# PGM2 – phosphoglucomutase (alpha-D-glucose-1,6-bisphosphate-dependent), Macaca fascicularis [A0A2K5WE15]

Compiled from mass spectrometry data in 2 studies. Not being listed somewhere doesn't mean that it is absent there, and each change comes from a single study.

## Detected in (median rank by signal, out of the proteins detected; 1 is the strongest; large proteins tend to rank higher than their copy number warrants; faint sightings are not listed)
  spinal cord  rank 600 of 5200 (1 study)
  cerebral cortex  rank 1100 of 5300 (1 study)

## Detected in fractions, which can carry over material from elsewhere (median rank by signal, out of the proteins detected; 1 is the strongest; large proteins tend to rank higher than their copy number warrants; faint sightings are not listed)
  cerebral cortex, synaptosomes  rank 2300 of 7900 (1 study)